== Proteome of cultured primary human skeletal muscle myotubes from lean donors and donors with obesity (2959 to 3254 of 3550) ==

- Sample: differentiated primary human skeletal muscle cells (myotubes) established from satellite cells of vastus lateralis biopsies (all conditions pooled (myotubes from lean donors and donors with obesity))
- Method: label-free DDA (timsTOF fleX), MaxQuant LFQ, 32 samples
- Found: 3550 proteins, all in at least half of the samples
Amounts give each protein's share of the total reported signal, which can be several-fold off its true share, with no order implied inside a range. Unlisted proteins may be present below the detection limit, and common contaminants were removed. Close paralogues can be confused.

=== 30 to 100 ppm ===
ASAP3 (Arf-GAP with SH3 domain, ANK repeat and PH domain-containing protein 3); CALHM5 (Calcium homeostasis modulator protein 5); CHMP1A (Charged multivesicular body protein 1a); DCXR (L-xylulose reductase); DTX3L (E3 ubiquitin-protein ligase DTX3L); EPHX2 (Bifunctional epoxide hydrolase 2); F13A1 (Coagulation factor XIII A chain); HNRNPLL (Heterogeneous nuclear ribonucleoprotein L-like); MYCBP2 (E3 ubiquitin-protein ligase MYCBP2); NOTCH2 (Neurogenic locus notch homolog protein 2); NUDCD1 (NudC domain-containing protein 1); RHOQ (Rho-related GTP-binding protein RhoQ); RWDD1 (RWD domain-containing protein 1); VWA8 (von Willebrand factor A domain-containing protein 8); WDR11 (WD repeat-containing protein 11).

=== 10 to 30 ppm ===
AAAS (Aladin); AAMDC (Mth938 domain-containing protein); AAMP (Angio-associated migratory cell protein); ABAT (4-aminobutyrate aminotransferase, mitochondrial); ABCC4 (ATP-binding cassette sub-family C member 4); ABLIM3 (Actin-binding LIM protein 3); ABR (Active breakpoint cluster region-related protein); ACACA (Acetyl-CoA carboxylase 1); ACOX1 (Peroxisomal acyl-coenzyme A oxidase 1); ACVR1 (Activin receptor type-1); ADGRE5 (Adhesion G protein-coupled receptor E5); AKT2 (RAC-beta serine/threonine-protein kinase); ALG12 (Dol-P-Man:Man(7)GlcNAc(2)-PP-Dol alpha-1,6-mannosyltransferase); AMPD3 (AMP deaminase 3); ANO6 (Anoctamin-6); ANXA3 (Annexin A3); APP (Amyloid-beta precursor protein).
ARAF (Serine/threonine-protein kinase A-Raf); ARHGEF10 (Rho guanine nucleotide exchange factor 10); ARMC9 (LisH domain-containing protein ARMC9); ASCC3 (Activating signal cointegrator 1 complex subunit 3); ASPSCR1 (Tether containing UBX domain for GLUT4); ATL1 (Atlastin-1); BACC1 (BPTF-associated chromatin complex component 1); BCAP29 (B-cell receptor-associated protein 29); BCAS3 (BCAS3 microtubule associated cell migration factor); BNIP1 (Vesicle transport protein SEC20); BPHL (Serine hydrolase BPHL); BST1 (ADP-ribosyl cyclase/cyclic ADP-ribose hydrolase 2); BTF3L4 (Transcription factor BTF3 homolog 4); BTN3A3/BTN3A2/BTN3A1 (Butyrophilin subfamily 3 member A3); C1orf198 (Uncharacterized protein C1orf198); C1R (Complement C1r subcomponent); C3orf38 (Uncharacterized protein C3orf38).
CAMLG (Guided entry of tail-anchored proteins factor CAMLG); CAPS (Calcyphosin); CASP8 (Caspase-8); CDC16 (Cell division cycle protein 16 homolog); CDK11A/CDK11B (Cyclin-dependent kinase 11A); CELF2 (CUGBP Elav-like family member 2); CEP170 (Centrosomal protein of 170 kDa); CERS2 (Ceramide synthase 2); CHI3L1 (Chitinase-3-like protein 1); CIAO2B (Cytosolic iron-sulfur assembly component 2B); CLCN7 (H(+)/Cl(-) exchange transporter 7); CLMP (CXADR-like membrane protein); CLPX (ATP-dependent clpX-like chaperone, mitochondrial); CLUH (Clustered mitochondria protein homolog); CNPY3 (Protein canopy homolog 3); COMMD8 (COMM domain-containing protein 8); COPS7B (COP9 signalosome complex subunit 7b).
COQ5 (2-methoxy-6-polyprenyl-1,4-benzoquinol methylase, mitochondrial); CST3 (Cystatin-C); CTBS (Di-N-acetylchitobiase); CYBC1 (Cytochrome b-245 chaperone 1); CYP20A1 (Cytochrome P450 20A1); CYP2U1 (Cytochrome P450 2U1); CYP51A1 (Lanosterol 14-alpha demethylase); DCPS (m7GpppX diphosphatase); DCTN6 (Dynactin subunit 6); DCUN1D3 (DCN1-like protein 3); DDX27 (Probable ATP-dependent RNA helicase DDX27); DHRSX (Polyprenol dehydrogenase); DOCK11 (Dedicator of cytokinesis protein 11); DOHH (Deoxyhypusine hydroxylase); DPY19L1 (Protein C-mannosyl-transferase DPY19L1); EARS2 (Nondiscriminating glutamyl-tRNA synthetase EARS2, mitochondrial); ECE1 (Endothelin-converting enzyme 1).
EEF1A2 (Elongation factor 1-alpha 2); EHBP1L1 (EH domain-binding protein 1-like protein 1); EIF2AK4 (eIF-2-alpha kinase GCN2); EIF2B2 (Translation initiation factor eIF2B subunit beta); EMG1 (Ribosomal RNA small subunit methyltransferase NEP1); ENO3 (Beta-enolase); EPG5 (Ectopic P granules protein 5 homolog); ERGIC2 (Endoplasmic reticulum-Golgi intermediate compartment protein 2); EXOSC4 (Exosome complex component RRP41); FADD (FAS-associated death domain protein); FARP1 (FERM, ARHGEF and pleckstrin domain-containing protein 1); FBXL8 (F-box/LRR-repeat protein 8); FBXO7 (F-box only protein 7); FCGRT (IgG receptor FcRn large subunit p51); FLAD1 (FAD synthase); FN3KRP (Ketosamine-3-kinase); FYN (Tyrosine-protein kinase Fyn).
GADD45GIP1 (Large ribosomal subunit protein mL64); GAK (Cyclin-G-associated kinase); GALE (UDP-glucose 4-epimerase); GALNT1 (Polypeptide N-acetylgalactosaminyltransferase 1); GBP2 (Guanylate-binding protein 2); GHITM (Growth hormone-inducible transmembrane protein); GIPC1 (PDZ domain-containing protein GIPC1); GLYR1 (Cytokine-like nuclear factor N-PAC); GOLGA2 (Golgin subfamily A member 2); GOLGA7 (Golgin subfamily A member 7); GOSR2 (Golgi SNAP receptor complex member 2); GRSF1 (G-rich sequence factor 1); HSBP1 (Heat shock factor-binding protein 1); HSPA4L (Heat shock 70 kDa protein 4L); HSPB2 (Heat shock protein beta-2); IBA57 (Iron-sulfur cluster assembly factor IBA57, mitochondrial); IDUA (Alpha-L-iduronidase).
ITGA3 (Integrin alpha-3); JAK1 (Tyrosine-protein kinase JAK1); KCNMA1 (Calcium-activated potassium channel subunit alpha-1); KIF13B (Kinesin-like protein KIF13B); KRT18 (Keratin, type I cytoskeletal 18); LHPP (Phospholysine phosphohistidine inorganic pyrophosphate phosphatase); LIMCH1 (LIM and calponin homology domains-containing protein 1); LIPA (Lysosomal acid lipase/cholesteryl ester hydrolase); LOXL2 (Lysyl oxidase homolog 2); LRRC40 (Leucine-rich repeat-containing protein 40); LSM7 (U6 snRNA-associated Sm-like protein LSm7); LTN1 (E3 ubiquitin-protein ligase listerin); LUZP1 (Leucine zipper protein 1); MAIP1 (m-AAA protease-interacting protein 1, mitochondrial); MAPKAPK2 (MAP kinase-activated protein kinase 2); MBLAC2 (Acyl-coenzyme A thioesterase MBLAC2); ME3 (NADP-dependent malic enzyme, mitochondrial).
MECR (Enoyl-[acyl-carrier-protein] reductase, mitochondrial); METTL13 (eEF1A lysine and N-terminal methyltransferase); MFF (Mitochondrial fission factor); MMP24OS (Protein MMP24OS); MOCS2 (Molybdopterin synthase catalytic subunit); MON2 (Protein MON2 homolog); MOXD1 (DBH-like monooxygenase protein 1); MRE11 (Double-strand break repair protein MRE11); MRPL13 (Large ribosomal subunit protein uL13m); MRPL17 (Large ribosomal subunit protein bL17m); MRPL28 (Large ribosomal subunit protein bL28m); MRPL3 (Large ribosomal subunit protein uL3m); MRPS10 (Small ribosomal subunit protein uS10m); MRPS14 (Small ribosomal subunit protein uS14m); MRPS16 (Small ribosomal subunit protein bS16m); MRPS21 (Small ribosomal subunit protein bS21m); MRPS28 (Small ribosomal subunit protein bS1m).
MRPS34 (Small ribosomal subunit protein mS34); MT-CO1 (Cytochrome c oxidase subunit 1); MT-ND4 (NADH-ubiquinone oxidoreductase chain 4); MTFR1L (Mitochondrial fission regulator 1-like); MVB12A (Multivesicular body subunit 12A); MYBPH (Myosin-binding protein H); MYH8 (Myosin-8); MYO9B (Unconventional myosin-IXb); NAA10 (N-alpha-acetyltransferase 10); NAA25 (N-alpha-acetyltransferase 25, NatB auxiliary subunit); NAT1 (Arylamine N-acetyltransferase 1); NDUFB5 (NADH dehydrogenase [ubiquinone] 1 beta subcomplex subunit 5, mitochondrial); NDUFB6 (NADH dehydrogenase [ubiquinone] 1 beta subcomplex subunit 6); NIP7 (60S ribosome subunit biogenesis protein NIP7 homolog); NLRX1 (NLR family member X1); NR3C1 (Glucocorticoid receptor); NUBPL (Iron-sulfur cluster transfer protein NUBPL).
NUDT16 (U8 snoRNA-decapping enzyme); NUMBL (Numb-like protein); NUP133 (Nuclear pore complex protein Nup133); NUP153 (Nuclear pore complex protein Nup153); NUP188 (Nucleoporin NUP188); NUP58 (Nucleoporin p58/p45); OCIAD2 (OCIA domain-containing protein 2); OGFR (Opioid growth factor receptor); OS9 (Protein OS-9); OXSM (3-oxoacyl-[acyl-carrier-protein] synthase, mitochondrial); PARP14 (Protein mono-ADP-ribosyltransferase PARP14); PARP9 (Protein mono-ADP-ribosyltransferase PARP9); PDCD11 (Protein RRP5 homolog); PDE5A (cGMP-specific 3',5'-cyclic phosphodiesterase); PDGFRA (Platelet-derived growth factor receptor alpha); PES1 (Pescadillo homolog); PEX19 (Peroxisomal biogenesis factor 19).
PHAF1 (Phagosome assembly factor 1); PIK3C2A (Phosphatidylinositol 4-phosphate 3-kinase C2 domain-containing subunit alpha); PIK3R1 (Phosphatidylinositol 3-kinase regulatory subunit alpha); PIK3R4 (Phosphoinositide 3-kinase regulatory subunit 4); PLRG1 (Pleiotropic regulator 1); PLSCR4 (Phospholipid scramblase 4); PNMA2 (Paraneoplastic antigen Ma2); PNPT1 (Polyribonucleotide nucleotidyltransferase 1, mitochondrial); POLDIP2 (Polymerase delta-interacting protein 2); POLR2A (DNA-directed RNA polymerase II subunit RPB1); PPIL1 (Peptidyl-prolyl cis-trans isomerase-like 1); PPM1G (Protein phosphatase 1G); PPOX (Protoporphyrinogen oxidase); PPP6R2 (Serine/threonine-protein phosphatase 6 regulatory subunit 2); PRKAB1 (5'-AMP-activated protein kinase subunit beta-1); PRPF4 (U4/U6 small nuclear ribonucleoprotein Prp4); PSMB9 (Proteasome subunit beta type-9).
PSPH (Phosphoserine phosphatase); PTBP3 (Polypyrimidine tract-binding protein 3); PUDP (Pseudouridine-5'-phosphatase); PWP2 (Periodic tryptophan protein 2 homolog); PXK (PX domain-containing protein kinase-like protein); RAB4B (Ras-related protein Rab-4B); RABL6 (Rab-like protein 6); RARS2 (Probable arginine--tRNA ligase, mitochondrial); RASA1 (Ras GTPase-activating protein 1); RDH13 (Retinol dehydrogenase 13); RINT1 (RAD50-interacting protein 1); RIPOR1 (Rho family-interacting cell polarization regulator 1); RPAP3 (RNA polymerase II-associated protein 3); RPTOR (Regulatory-associated protein of mTOR); RRP9 (U3 small nucleolar RNA-interacting protein 2); SAMD4B (Protein Smaug homolog 2); SAP18 (Histone deacetylase complex subunit SAP18).
SBF1 (Myotubularin-related protein 5); SCRIB (Protein scribble homolog); SCYL2 (SCY1-like protein 2); SDF2L1 (Stromal cell-derived factor 2-like protein 1); SEC14L2 (SEC14-like protein 2); SETD3 (Actin-histidine N-methyltransferase); SGCD (Delta-sarcoglycan); SH3GLB2 (Endophilin-B2); SHFL (Shiftless antiviral inhibitor of ribosomal frameshifting protein); SIRT2 (NAD-dependent protein deacetylase sirtuin-2); SLC12A2 (Solute carrier family 12 member 2); SLC17A5 (Sialin); SLC2A6 (Solute carrier family 2, facilitated glucose transporter member 6); SLC33A1 (Acetyl-coenzyme A transporter 1); SLC35E1 (Solute carrier family 35 member E1); SLC38A10 (Solute carrier family 38 member 10); SMARCAD1 (SWI/SNF-related matrix-associated actin-dependent regulator of chromatin subfamily A containing DEAD/H box 1).
SMC1A (Structural maintenance of chromosomes protein 1A); SMPD4 (Sphingomyelin phosphodiesterase 4); SNF8 (Vacuolar-sorting protein SNF8); SNRNP40 (U5 small nuclear ribonucleoprotein 40 kDa protein); SNRPB2 (U2 small nuclear ribonucleoprotein B''); SNX4 (Sorting nexin-4); SPTLC2 (Serine palmitoyltransferase 2); SRRM1 (Serine/arginine repetitive matrix protein 1); SRSF5 (Serine/arginine-rich splicing factor 5); STAT5A (Signal transducer and activator of transcription 5A); STK38 (Serine/threonine-protein kinase 38); SUN1 (SUN domain-containing protein 1); SUPT5H (Transcription elongation factor SPT5); SYAP1 (Synapse-associated protein 1); SYVN1 (E3 ubiquitin-protein ligase synoviolin); TACC1 (Transforming acidic coiled-coil-containing protein 1); TANGO2 (Transport and Golgi organization protein 2 homolog).
TBC1D17 (TBC1 domain family member 17); TBC1D4 (TBC1 domain family member 4); TBCEL (Tubulin-specific chaperone cofactor E-like protein); TCERG1 (Transcription elongation regulator 1); TECTA (Alpha-tectorin); TGFB1I1 (Transforming growth factor beta-1-induced transcript 1 protein); THBS2 (Thrombospondin-2); TIMM10 (Mitochondrial import inner membrane translocase subunit Tim10); TMEM11 (Transmembrane protein 11, mitochondrial); TMEM120A (Transmembrane protein 120A); TMEM245 (Transmembrane protein 245); TMEM263 (Transmembrane protein 263); TMLHE (Trimethyllysine dioxygenase, mitochondrial); TPD52L1 (Tumor protein D53); TPRG1L (Tumor protein p63-regulated gene 1-like protein); TRAPPC11 (Trafficking protein particle complex subunit 11); TRIM4 (E3 ubiquitin-protein ligase TRIM4).
TRIM56 (E3 ubiquitin-protein ligase TRIM56); TRMT1 (tRNA (guanine(26)-N(2))-dimethyltransferase); TRPM4 (Transient receptor potential cation channel subfamily M member 4); TUBGCP3 (Gamma-tubulin complex component 3); TXNRD2 (Thioredoxin reductase 2, mitochondrial); UBA7 (Ubiquitin-like modifier-activating enzyme 7); UBAC2 (Ubiquitin-associated domain-containing protein 2); UBE2O ((E3-independent) E2 ubiquitin-conjugating enzyme); UBTF (Nucleolar transcription factor 1); UQCRH (Cytochrome b-c1 complex subunit 6, mitochondrial); USP7 (Ubiquitin carboxyl-terminal hydrolase 7); UTP4 (U3 small nucleolar RNA-associated protein 4 homolog); VPS36 (Vacuolar protein-sorting-associated protein 36); VPS41 (Vacuolar protein sorting-associated protein 41 homolog); VPS51 (Vacuolar protein sorting-associated protein 51 homolog); VWA5A (von Willebrand factor A domain-containing protein 5A); WDR26 (WD repeat-containing protein 26).
WDR75 (WD repeat-containing protein 75); WIPI1 (WD repeat domain phosphoinositide-interacting protein 1); WLS (Protein wntless homolog); XIRP1 (Xin actin-binding repeat-containing protein 1); YLPM1 (YLP motif-containing protein 1); ZFPL1 (Zinc finger protein-like 1); ZFYVE16 (Zinc finger FYVE domain-containing protein 16); ZRANB2 (Zinc finger Ran-binding domain-containing protein 2); ZZEF1 (Zinc finger ZZ-type and EF-hand domain-containing protein 1).